# NAT10 (RNA cytidine acetyltransferase), Bos taurus

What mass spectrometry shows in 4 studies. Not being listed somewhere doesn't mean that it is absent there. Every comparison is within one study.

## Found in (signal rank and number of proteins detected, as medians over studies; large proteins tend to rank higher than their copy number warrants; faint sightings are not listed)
MDBK cells: no. 740 of 3100 (1 study)
MDBK cells (Bos taurus with Caprine alphaherpesvirus 1): no. 760 of 3100 (1 study)
granulosa cells: no. 1500 of 4100 (1 study)
peripheral blood lymphocytes: no. 1100 of 1900 (1 study)
myoblasts: no. 2900 of 4800 (1 study)

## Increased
peripheral blood lymphocytes of cows whose calves had bovine neonatal pancytopenia (immune deviant phenotype); pokeweed mitogen (48 h) vs unstimulated, in BNP immune deviant cows: 3.4x (n=2)

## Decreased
primary bovine myoblast lines derived from skeletal muscle and expanded in culture; conventional differentiation medium vs undifferentiated myoblasts in myoblast medium: 1.6x (n=2)